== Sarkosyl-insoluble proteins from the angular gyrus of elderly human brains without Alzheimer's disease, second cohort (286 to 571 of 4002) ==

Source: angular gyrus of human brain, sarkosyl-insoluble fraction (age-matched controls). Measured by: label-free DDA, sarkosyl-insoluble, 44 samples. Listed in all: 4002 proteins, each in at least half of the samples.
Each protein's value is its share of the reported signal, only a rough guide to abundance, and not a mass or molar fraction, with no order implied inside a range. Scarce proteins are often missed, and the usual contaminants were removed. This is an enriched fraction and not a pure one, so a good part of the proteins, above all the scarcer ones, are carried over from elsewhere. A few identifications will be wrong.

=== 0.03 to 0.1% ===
symbol	name	known_location
AARS1	Alanine--tRNA ligase, cytoplasmic	cytoplasm and nucleus
ACOX3	Peroxisomal acyl-coenzyme A oxidase 3	peroxisome
ACTA1	Actin, alpha skeletal muscle	cytoplasm and cytoskeleton
ACTBL2	Beta-actin-like protein 2	cytoplasm and cytoskeleton
ACTR3	Actin-related protein 3	cytoplasm and cytoskeleton
ADD3	Gamma-adducin	cytoplasm and cytoskeleton
AGRN	Agrin	secreted and extracellular space
AKAP12	A-kinase anchor protein 12	cytoplasm and cell cortex
AKR1A1	Aldo-keto reductase family 1 member A1	cytoplasm and cytosol
AKR1B1	Aldo-keto reductase family 1 member B1	cytoplasm
AKR7A2	Aflatoxin B1 aldehyde reductase member 2	mitochondrion and Golgi
AMPD2	AMP deaminase 2	
AMPH	Amphiphysin	cytoplasmic vesicle and secretory vesicle
ANXA11	Annexin A11	cytoplasm and melanosome
ANXA5	Annexin A5	
AP2A2	AP-2 complex subunit alpha-2	cell membrane and membrane
AP2B1	AP-2 complex subunit beta	cell membrane and membrane
AP3B2	AP-3 complex subunit beta-2	cytoplasmic vesicle and clathrin-coated vesicle membrane
APOA1	Apolipoprotein A-I	secreted
APOE	Apolipoprotein E	secreted and extracellular space
ARF3	ADP-ribosylation factor 3	Golgi and cytoplasm
ARHGDIA	Rho GDP-dissociation inhibitor 1	cytoplasm
ARPC1A	Actin-related protein 2/3 complex subunit 1A	cytoplasm and cytoskeleton
ARPC2	Actin-related protein 2/3 complex subunit 2	cytoplasm and cytoskeleton
ASRGL1	Isoaspartyl peptidase/L-asparaginase	cytoplasm
ATP1A2	Sodium/potassium-transporting ATPase subunit alpha-2	membrane and cell membrane
ATP1B1	Sodium/potassium-transporting ATPase subunit beta-1	cell membrane and apical cell membrane
ATP5F1A	ATP synthase F(1) complex subunit alpha, mitochondrial	mitochondrion and cell membrane
ATP6V1B2	V-type proton ATPase subunit B, brain isoform	apical cell membrane and melanosome
ATP6V1C1	V-type proton ATPase subunit C 1	cytoplasmic vesicle and secretory vesicle
ATP6V1D	V-type proton ATPase subunit D	membrane and cytoplasmic vesicle
ATP6V1E1	V-type proton ATPase subunit E 1	apical cell membrane and cytoplasmic vesicle
ATP6V1H	V-type proton ATPase subunit H	cytoplasmic vesicle and clathrin-coated vesicle membrane
AUH	Methylglutaconyl-CoA hydratase, mitochondrial	mitochondrion
BSN	Protein bassoon	cytoplasm and presynaptic active zone
C1QB	Complement C1q subcomponent subunit B	secreted and cell surface
C4BPA	C4b-binding protein alpha chain	secreted
CA2	Carbonic anhydrase 2	cytoplasm and cell membrane
CA4	Carbonic anhydrase 4	cell membrane
CACYBP	Calcyclin-binding protein	nucleus and cytoplasm
CADPS	Calcium-dependent secretion activator 1	synapse and cytoplasmic vesicle
CAMK2B	Calcium/calmodulin-dependent protein kinase type II subunit beta	cytoplasm and cytoskeleton
CAP1	Adenylyl cyclase-associated protein 1	cell membrane
CAPZB	F-actin-capping protein subunit beta	cytoplasm and cytoskeleton
CARS1	Cysteine--tRNA ligase, cytoplasmic	cytoplasm
CCT2	T-complex protein 1 subunit beta	cytoplasm
CCT3	T-complex protein 1 subunit gamma	cytoplasm
CCT4	T-complex protein 1 subunit delta	cytoplasm and melanosome
CCT5	T-complex protein 1 subunit epsilon	cytoplasm and cytoskeleton
CCT6A	T-complex protein 1 subunit zeta	cytoplasm
CCT7	T-complex protein 1 subunit eta	cytoplasm
CD47	Leukocyte surface antigen CD47	cell membrane
CDC42	Cell division control protein 42 homolog	cell membrane and cytoplasm
CFH	Complement factor H	secreted
CFL1	Cofilin-1	nucleus and cytoplasm
CGAS	Cyclic GMP-AMP synthase	nucleus and chromosome
CKMT2	Creatine kinase S-type, mitochondrial	mitochondrion
CNTNAP2	Contactin-associated protein-like 2	membrane and cell projection
COL12A1	Collagen alpha-1(XII) chain	secreted and extracellular space
COL14A1	Collagen alpha-1(XIV) chain	secreted and extracellular space
COL1A1	Collagen alpha-1(I) chain	secreted and extracellular space
COL1A2	Collagen alpha-2(I) chain	secreted and extracellular space
COL6A2	Collagen alpha-2(VI) chain	secreted and extracellular space
CORO1A	Coronin-1A	cytoplasm and cytoskeleton
CRAT	Carnitine O-acetyltransferase	endoplasmic reticulum and peroxisome
CRYAB	Alpha-crystallin B chain	cytoplasm and nucleus
CRYL1	Lambda-crystallin homolog	cytoplasm
CRYM	Ketimine reductase mu-crystallin	cytoplasm
CRYZ	Quinone oxidoreductase	cytoplasm
CSRP1	Cysteine and glycine-rich protein 1	nucleus
CUL3	Cullin-3	nucleus and Golgi
CYFIP2	Cytoplasmic FMR1-interacting protein 2	cytoplasm and nucleus
CYRIB	CYFIP-related Rac1 interactor B	membrane and mitochondrion
DBI	Acyl-CoA-binding protein	endoplasmic reticulum and Golgi
DCTN1	Dynactin subunit 1	cytoplasm and cytoskeleton
DHRS11	Dehydrogenase/reductase SDR family member 11	secreted
DLST	Dihydrolipoyllysine-residue succinyltransferase component of 2-oxoglutarate dehydrogenase complex, mitochondrial	mitochondrion and nucleus
DNAJC6	Auxilin	cytoplasmic vesicle and clathrin-coated vesicle
DNM1L	Dynamin-1-like protein	cytoplasm and cytosol
DNPEP	Aspartyl aminopeptidase	cytoplasm
DPYS	Dihydropyrimidinase	
DSP	Desmoplakin	cell junction and desmosome
DYRK4	Dual specificity tyrosine-phosphorylation-regulated kinase 4	cytoplasm and nucleus
ECHS1	Enoyl-CoA hydratase, mitochondrial	mitochondrion
EEF1A2	Elongation factor 1-alpha 2	endoplasmic reticulum
EFHD2	EF-hand domain-containing protein D2	membrane raft
ENO3	Beta-enolase	cytoplasm
ENPP6	Glycerophosphocholine cholinephosphodiesterase ENPP6	cell membrane
EPB41L1	Band 4.1-like protein 1	cytoplasm and cytoskeleton
EPB41L2	Band 4.1-like protein 2	cytoplasm and cytoskeleton
EPDR1	Mammalian ependymin-related protein 1	lysosome and secreted
EPHX1	Epoxide hydrolase 1	microsome membrane and endoplasmic reticulum
ESD	S-formylglutathione hydrolase	cytoplasm and cytoplasmic vesicle
ETFA	Electron transfer flavoprotein subunit alpha, mitochondrial	mitochondrion
EZR	Ezrin	apical cell membrane and cell projection
FARSB	Phenylalanine--tRNA ligase beta subunit	cytoplasm
FKBP4	Peptidyl-prolyl cis-trans isomerase FKBP4	cytoplasm and cytosol
FN3K	Fructosamine-3-kinase	
G6PD	Glucose-6-phosphate 1-dehydrogenase	cytoplasm and cytosol
GAA	Lysosomal alpha-glucosidase	lysosome
GANAB	Neutral alpha-glucosidase AB	endoplasmic reticulum and Golgi
GLB1	Beta-galactosidase	lysosome and cytoplasm
GLO1	Lactoylglutathione lyase	
GLOD4	Glyoxalase domain-containing protein 4	mitochondrion
GMDS	GDP-mannose 4,6 dehydratase	
GMPR	GMP reductase 1	
GNAI2	Guanine nucleotide-binding protein G(i) subunit alpha-2	cytoplasm and cytoskeleton
GNG2	Guanine nucleotide-binding protein G(I)/G(S)/G(O) subunit gamma-2	cell membrane
GNG7	Guanine nucleotide-binding protein G(I)/G(S)/G(O) subunit gamma-7	cell membrane
GNPDA1	Glucosamine-6-phosphate deaminase 1	cytoplasm
GNPDA2	Glucosamine-6-phosphate deaminase 2	cytoplasm
GPHN	Gephyrin	postsynaptic cell membrane and cell membrane
GPX1	Glutathione peroxidase 1	cytoplasm and mitochondrion
GPX4	Phospholipid hydroperoxide glutathione peroxidase GPX4	mitochondrion and cytoplasm
GRHPR	Glyoxylate reductase/hydroxypyruvate reductase	
GSR	Glutathione reductase, mitochondrial	mitochondrion and cytoplasm
GSTM2	Glutathione S-transferase Mu 2	cytoplasm
GSTM3	Glutathione S-transferase Mu 3	cytoplasm
GUSB	Beta-glucuronidase	lysosome
GYG1	Glycogenin-1	cytoplasm and nucleus
HADH	Hydroxyacyl-coenzyme A dehydrogenase, mitochondrial	mitochondrion
HAPLN4	Hyaluronan and proteoglycan link protein 4	secreted and extracellular space
HARS1	Histidine--tRNA ligase, cytoplasmic	cytoplasm
HEXA	Beta-hexosaminidase subunit alpha	lysosome
HNRNPA2B1	Heterogeneous nuclear ribonucleoproteins A2/B1	nucleus and nucleoplasm
HNRNPK	Heterogeneous nuclear ribonucleoprotein K	cytoplasm and nucleus
HPRT1	Hypoxanthine-guanine phosphoribosyltransferase	cytoplasm
HPSE2	Inactive heparanase-2	secreted and extracellular space
HPX	Hemopexin	secreted
HSP90AB1	Heat shock protein HSP 90-beta	cytoplasm and melanosome
HSP90B1	Endoplasmin	endoplasmic reticulum and sarcoplasmic reticulum lumen
HSPA4L	Heat shock 70 kDa protein 4L	cytoplasm and nucleus
HSPE1	10 kDa heat shock protein, mitochondrial	mitochondrion
HSPG2	Basement membrane-specific heparan sulfate proteoglycan core protein	secreted and extracellular space
ICAM5	Intercellular adhesion molecule 5	membrane
IDH1	Isocitrate dehydrogenase [NADP] cytoplasmic	cytoplasm and cytosol
IDH2	Isocitrate dehydrogenase [NADP], mitochondrial	mitochondrion
IDH3A	Isocitrate dehydrogenase [NAD] subunit alpha, mitochondrial	mitochondrion
IGHG1	Immunoglobulin heavy constant gamma 1	secreted and cell membrane
IGSF21	Immunoglobulin superfamily member 21	postsynaptic cell membrane
INA	Alpha-internexin	
ISYNA1	Inositol-3-phosphate synthase 1	cytoplasm
ITGB1	Integrin beta-1	cell membrane and cell projection
ITIH4	Inter-alpha-trypsin inhibitor heavy chain H4	secreted
KBTBD11	Kelch repeat and BTB domain-containing protein 11	
KCNAB2	Voltage-gated potassium channel subunit beta-2	cytoplasm and membrane
KIF5B	Kinesin-1 heavy chain	cytoplasm and cytoskeleton
L1TD1	LINE-1 type transposase domain-containing protein 1	
LANCL1	Glutathione S-transferase LANCL1	cytoplasm and cell membrane
LASP1	LIM and SH3 domain protein 1	cytoplasm and cell cortex
LMNA	Prelamin-A/C	nucleus and nucleoplasm
MACF1	Microtubule-actin cross-linking factor 1, isoforms 1/2/3/4/5	cytoplasm and cytoskeleton
MAPK1	Mitogen-activated protein kinase 1	cytoplasm and cytoskeleton
MAPK3	Mitogen-activated protein kinase 3	cytoplasm and nucleus
MAPRE3	Microtubule-associated protein RP/EB family member 3	cytoplasm and cytoskeleton
MAT2B	Methionine adenosyltransferase 2 subunit beta	
MON1A	Vacuolar fusion protein MON1 homolog A	
MYH10	Myosin-10	cell projection and lamellipodium
NARS1	Asparagine--tRNA ligase, cytoplasmic	cytoplasm
NAXD	ATP-dependent (S)-NAD(P)H-hydrate dehydratase	mitochondrion
NAXE	NAD(P)H-hydrate epimerase	mitochondrion and secreted
NCDN	Neurochondrin	cytoplasm and cytosol
NCL	Nucleolin	nucleus and nucleolus
NDRG2	Protein NDRG2	cytoplasm and perinuclear region
NEFL	Neurofilament light polypeptide	cell projection and axon
NHERF1	Na(+)/H(+) exchange regulatory cofactor NHE-RF1	cytoplasm and apical cell membrane
NID1	Nidogen-1	secreted and extracellular space
NIPSNAP3A	Protein NipSnap homolog 3A	cytoplasm and cytosol
NIT1	Deaminated glutathione amidase	mitochondrion and cytoplasm
NIT2	Omega-amidase NIT2	cytoplasm
NME1	Nucleoside diphosphate kinase A	cytoplasm and nucleus
NPEPL1	Probable aminopeptidase NPEPL1	
NPTX1	Neuronal pentraxin-1	secreted and cytoplasmic vesicle
NRXN3	Neurexin-3	presynaptic cell membrane
NSF	Vesicle-fusing ATPase	cytoplasm
NT5E	5'-nucleotidase	cell membrane
OGDH	2-oxoglutarate dehydrogenase complex component E1	mitochondrion and nucleus
OLA1	Obg-like ATPase 1	cytoplasm and nucleus
OMG	Oligodendrocyte-myelin glycoprotein	cell membrane
P4HB	Protein disulfide-isomerase	endoplasmic reticulum and melanosome
PADI2	Protein-arginine deiminase type-2	cytoplasm
PAFAH1B2	Platelet-activating factor acetylhydrolase IB subunit alpha2	cytoplasm
PAK1	Serine/threonine-protein kinase PAK 1	cytoplasm and cell junction
PALM	Paralemmin-1	cell membrane and cell projection
PCMT1	Protein-L-isoaspartate(D-aspartate) O-methyltransferase	cytoplasm and cytosol
PCYT2	Ethanolamine-phosphate cytidylyltransferase	
PDIA3	Protein disulfide-isomerase A3	endoplasmic reticulum and melanosome
PDXK	Pyridoxal kinase	cytoplasm and cytosol
PFKL	ATP-dependent 6-phosphofructokinase, liver type	cytoplasm
PFKP	ATP-dependent 6-phosphofructokinase, platelet type	cytoplasm
PFN1	Profilin-1	cytoplasm and cytoskeleton
PFN2	Profilin-2	cytoplasm and cytoskeleton
PGAM1	Phosphoglycerate mutase 1	
PGD	6-phosphogluconate dehydrogenase, decarboxylating	cytoplasm
PGLS	6-phosphogluconolactonase	cytoplasm
PGM2L1	Glucose 1,6-bisphosphate synthase	cytoplasm and cytosol
PHGDH	D-3-phosphoglycerate dehydrogenase	
PHYHIPL	Phytanoyl-CoA hydroxylase-interacting protein-like	
PLA2G2E	Group IIE secretory phospholipase A2	secreted and cytoplasm
PLIN3	Perilipin-3	lipid droplet and endosome membrane
PLP1	Myelin proteolipid protein	cell membrane and myelin membrane
PLS3	Plastin-3	cytoplasm
PMP2	Myelin P2 protein	cytoplasm
PNP	Purine nucleoside phosphorylase	cytoplasm
PPA1	Inorganic pyrophosphatase	cytoplasm
PPA2	Inorganic pyrophosphatase 2, mitochondrial	mitochondrion
PPAT	Amidophosphoribosyltransferase	
PPM1H	Protein phosphatase 1H	nucleus and cytoplasm
PPP2R1A	Serine/threonine-protein phosphatase 2A 65 kDa regulatory subunit A alpha isoform	cytoplasm and nucleus
PPP3CA	Protein phosphatase 3 catalytic subunit alpha	cytoplasm and cell membrane
PPP3CB	Serine/threonine-protein phosphatase 2B catalytic subunit beta isoform	cytoplasm
PPP5C	Serine/threonine-protein phosphatase 5	nucleus and cytoplasm
PRDX2	Peroxiredoxin-2	cytoplasm
PRDX4	Peroxiredoxin-4	cytoplasm and endoplasmic reticulum
PRDX5	Peroxiredoxin-5, mitochondrial	mitochondrion and cytoplasm
PRKDC	DNA-dependent protein kinase catalytic subunit	nucleus and nucleolus
PRMT5	Protein arginine N-methyltransferase 5	cytoplasm and nucleus
PRNP	Major prion protein	cell membrane and Golgi
PSKH1	Serine/threonine-protein kinase H1	Golgi and cytoplasm
PSMB7	Proteasome subunit beta type-7	cytoplasm and nucleus
PSMB9	Proteasome subunit beta type-9	cytoplasm and nucleus
PTGDS	Prostaglandin-H2 D-isomerase	rough endoplasmic reticulum and nucleus
PTPA	Serine/threonine-protein phosphatase 2A activator	cytoplasm and nucleus
PTPN11	Tyrosine-protein phosphatase non-receptor type 11	cytoplasm and nucleus
QPRT	Nicotinate-nucleotide pyrophosphorylase [carboxylating]	
RAB11B	Ras-related protein Rab-11B	recycling endosome membrane and cytoplasmic vesicle
RAB14	Ras-related protein Rab-14	recycling endosome and early endosome membrane
RAB18	Ras-related protein Rab-18	endoplasmic reticulum and Golgi
RAB1A	Ras-related protein Rab-1A	Golgi and endoplasmic reticulum
RAB35	Ras-related protein Rab-35	cell membrane and membrane
RAB3A	Ras-related protein Rab-3A	cytoplasm and cytosol
RALA	Ras-related protein Ral-A	cell membrane and cleavage furrow
RAN	GTP-binding nuclear protein Ran	nucleus and cytoplasm
RAP1GDS1	Rap1 GTPase-GDP dissociation stimulator 1	cytoplasm and cytosol
RIDA	2-iminobutanoate/2-iminopropanoate deaminase	cytoplasm and nucleus
RNH1	Ribonuclease inhibitor	cytoplasm and nucleus
RO60	RNA-binding protein RO60	cytoplasm
ROCK2	Rho-associated protein kinase 2	cytoplasm and cell membrane
RPS9	Small ribosomal subunit protein uS4	cytoplasm and nucleus
RTCB	RNA-splicing ligase RtcB homolog	nucleus and cytoplasm
RTN1	Reticulon-1	endoplasmic reticulum and Golgi
SDHA	Succinate dehydrogenase [ubiquinone] flavoprotein subunit, mitochondrial	mitochondrion
SEPTIN3	Neuronal-specific septin-3	cytoplasm and cytoskeleton
SEPTIN9	Septin-9	cytoplasm and cytoskeleton
SERPINB1	Leukocyte elastase inhibitor	secreted and cytoplasm
SFPQ	Splicing factor, proline- and glutamine-rich	nucleus and cytoplasm
SH3GL2	Endophilin-A1	cytoplasm and membrane
SIRT2	NAD-dependent protein deacetylase sirtuin-2	nucleus and cytoplasm
SNCG	Gamma-synuclein	cytoplasm and perinuclear region
SNRNP70	U1 small nuclear ribonucleoprotein 70 kDa	nucleus and nucleoplasm
SNRPD2	Small nuclear ribonucleoprotein Sm D2	cytoplasm and cytosol
SOD1	Superoxide dismutase [Cu-Zn]	cytoplasm and nucleus
SPTBN2	Spectrin beta chain, non-erythrocytic 2	cytoplasm and cytoskeleton
SRI	Sorcin	cytoplasm and sarcoplasmic reticulum membrane
ST13	Hsc70-interacting protein	cytoplasm
STMN1	Stathmin	cytoplasm and cytoskeleton
STX1A	Syntaxin-1A	cytoplasmic vesicle and secretory vesicle
STX1B	Syntaxin-1B	membrane and nucleus
SYT1	Synaptotagmin-1	cytoplasmic vesicle and secretory vesicle membrane
TARS1	Threonine--tRNA ligase 1, cytoplasmic	cytoplasm
TCP1	T-complex protein 1 subunit alpha	cytoplasm and cytosol
TGM2	Protein-glutamine gamma-glutamyltransferase 2	cytoplasm and cytosol
THOP1	Thimet oligopeptidase	cytoplasm
THY1	Thy-1 membrane glycoprotein	cell membrane
TLN1	Talin-1	cell projection and ruffle membrane
TLN2	Talin-2	cytoplasm and cell junction
TMEM106B	Transmembrane protein 106B	late endosome membrane and lysosome
TMOD2	Tropomodulin-2	cytoplasm and cytoskeleton
TPM3	Tropomyosin alpha-3 chain	cytoplasm and cytoskeleton
TPM4	Tropomyosin alpha-4 chain	cytoplasm and cytoskeleton
TPP2	Tripeptidyl-peptidase 2	cytoplasm and nucleus
TPPP	Tubulin polymerization-promoting protein	Golgi and cytoplasm
TPPP3	Tubulin polymerization-promoting protein family member 3	cytoplasm and cytoskeleton
TRIM2	Tripartite motif-containing protein 2	cytoplasm
TUBB4A	Tubulin beta-4A chain	cytoplasm and cytoskeleton
TXNL1	Thioredoxin-like protein 1	cytoplasm and nucleus
TXNRD1	Thioredoxin reductase 1, cytoplasmic	cytoplasm and nucleus
UBE2O	(E3-independent) E2 ubiquitin-conjugating enzyme	cytoplasm and nucleus
VARS1	Valine--tRNA ligase	
VCL	Vinculin	cell membrane and cell junction
VPS35	Vacuolar protein sorting-associated protein 35	cytoplasm and membrane
VSNL1	Visinin-like protein 1	
WARS1	Tryptophan--tRNA ligase, cytoplasmic	cytoplasm
YARS1	Tyrosine--tRNA ligase, cytoplasmic	cytoplasm and nucleus
YWHAB	14-3-3 protein beta/alpha	cytoplasm and melanosome
YWHAH	14-3-3 protein eta	